**nucleoside-diphosphate kinase (Amuc_1580), Akkermansia muciniphila [B2ULL3]**

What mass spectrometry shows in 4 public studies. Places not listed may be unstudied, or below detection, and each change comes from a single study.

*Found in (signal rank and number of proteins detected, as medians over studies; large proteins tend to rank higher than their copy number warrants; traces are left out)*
• cultured cells  rank 180 of 1100 (2 studies, 140 to 210)
• feces (Mus musculus with Bacteroides caecimuris with Akkermansia muciniphila)  rank 2700 of 3900 (1 study)

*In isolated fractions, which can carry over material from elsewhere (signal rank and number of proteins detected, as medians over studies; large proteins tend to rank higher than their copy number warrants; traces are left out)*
• cultured cells, EV-free supernatant  rank 180 of 1000 (1 study)

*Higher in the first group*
• added Akkermansia muciniphila vs Bacteroides caecimuris alone, in control mice — feces of gnotobiotic mice colonized with Bacteroides caecimuris — quantified only in wild type, +Akkermansia (n=6)

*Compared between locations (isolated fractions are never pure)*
• extracellular vesicles vs EV-free supernatant — secreted fractions of Akkermansia muciniphila culture medium — 6× lower (n=3)